## Dengue virus infection and the proteins co-purifying with HA-tagged atlastin-3 in human A549 cells

Atlastin-3 is an ER membrane GTPase that fuses ER tubules and, according to the study, supports dengue virus maturation and secretion. A549 cells stably expressing HA-tagged ATL3 were mock-infected or infected with dengue virus serotype 2 for 48 hours, and the proteins recovered by anti-HA pull-down were compared between the two conditions.

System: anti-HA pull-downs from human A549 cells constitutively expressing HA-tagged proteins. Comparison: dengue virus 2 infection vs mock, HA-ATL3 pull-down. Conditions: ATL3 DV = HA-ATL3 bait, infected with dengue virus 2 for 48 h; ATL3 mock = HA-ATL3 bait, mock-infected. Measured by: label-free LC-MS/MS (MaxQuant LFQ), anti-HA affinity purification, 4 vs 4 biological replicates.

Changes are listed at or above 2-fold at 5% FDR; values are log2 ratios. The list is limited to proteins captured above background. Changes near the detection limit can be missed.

Of 762 proteins compared, 14 were higher and 31 lower in “ATL3 DV” than in “ATL3 mock”.

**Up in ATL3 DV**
CANX [P27824]  +5.2, 4/4 agree, q=0.03
MYO1B [O43795]  +5.1, 4/4 agree, q=0.04
SQSTM1 [Q13501]  +5.0, 4/4 agree, q=0.0008
GFPT1 [Q06210]  +3.1, 4/4 agree, q=0.007
ALDH3A1 [P30838]  +2.9, 2/2 agree, q=0.03
CD44 [P16070]  +2.7, 4/4 agree, q=0.02
HADHA [P40939]  +2.7, 4/4 agree, q=0.02
VDAC3 [Q9Y277]  +2.2, 4/4 agree, q=0.006
LAMB1 [P07942]  +1.8, 3/3 agree, q=0.01
SREK1 [Q8WXA9]  +1.4, 4/4 agree, q=0.03
LRRC59 [Q96AG4]  +1.3, 4/4 agree, q=0.005
PSMC6 [P62333]  +1.2, 4/4 agree, q=0.04
NAMPT [P43490]  +1.2, 4/4 agree, q=0.02

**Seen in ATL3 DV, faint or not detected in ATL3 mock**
MPRIP [Q6WCQ1]  4/4 replicates

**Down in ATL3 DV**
FADS2 [O95864]  -4.9, 4/4 agree, q=0.001
SCD [O00767]  -4.7, 3/3 agree, q=0.003
PTGS2 [P35354]  -3.9, 4/4 agree, q=0.0005
GPD2 [P43304]  -3.7, 4/4 agree, q=0.0008
LGALS3BP [Q08380]  -2.8, 4/4 agree, q=0.003
MRPL50 [Q8N5N7]  -2.7, 4/4 agree, q=0.0008
ALG1/ALG1L2 [Q9BT22]  -2.5, 3/3 agree, q=0.004
MRPL20 [Q9BYC9]  -2.5, 4/4 agree, q=0.006
TECR [Q9NZ01]  -2.3, 4/4 agree, q=0.009
NDUFA4 [O00483]  -2.3, 4/4 agree, q=0.01
NTPCR [Q9BSD7]  -2.2, 4/4 agree, q=0.01
MRPS7 [Q9Y2R9]  -2.2, 4/4 agree, q=0.008
SURF4 [O15260]  -2.1, 4/4 agree, q=0.01
SLC25A10 [Q9UBX3]  -2.1, 4/4 agree, q=0.01
SSR4 [P51571]  -2.1, 4/4 agree, q=0.006
ASPH [Q12797]  -2.0, 3/3 agree, q=0.02
MRPL44 [Q9H9J2]  -1.9, 4/4 agree, q=0.004
DAP3 [P51398]  -1.9, 4/4 agree, q=0.005
B4DLN1, Mitochondrial dicarboxylate carrier  -1.7, 4/4 agree, q=0.003
TIMM23/TIMM23B [O14925]  -1.7, 4/4 agree, q=0.05
MRPL15 [Q9P015]  -1.6, 3/3 agree, q=0.02
SLC25A3 [Q00325]  -1.6, 4/4 agree, q=0.001
MRPS18B [Q9Y676]  -1.6, 4/4 agree, q=0.03
RPL23 [P62829]  -1.4, 4/4 agree, q=0.004
PRKDC [P78527]  -1.3, 4/4 agree, q=0.02
MRPL4 [Q9BYD3]  -1.3, 4/4 agree, q=0.02
TKT [P29401]  -1.1, 4/4 agree, q=0.03
MRPS35 [P82673]  -1.1, 4/4 agree, q=0.02
SLC25A11 [Q02978]  -1.1, 4/4 agree, q=0.03
TIMM50 [Q3ZCQ8]  -1.0, 4/4 agree, q=0.01
RPS25 [P62851]  -1.0, 4/4 agree, q=0.03

Several ER lipid-metabolism enzymes that co-purify with ATL3 in uninfected cells, such as the desaturases FADS2 and SCD, TECR and PTGS2, are recovered much less after infection, together with mitochondrial carriers and mitochondrial ribosomal proteins. Calnexin, unconventional myosin-Ib and sequestosome-1 are recovered more. The overall shift is also seen in pull-downs with calnexin as bait and, more weakly, with ATL2, but hardly with the HA tag alone. It may therefore reflect a general change in what ER-resident baits recover after infection rather than ATL3-specific binding.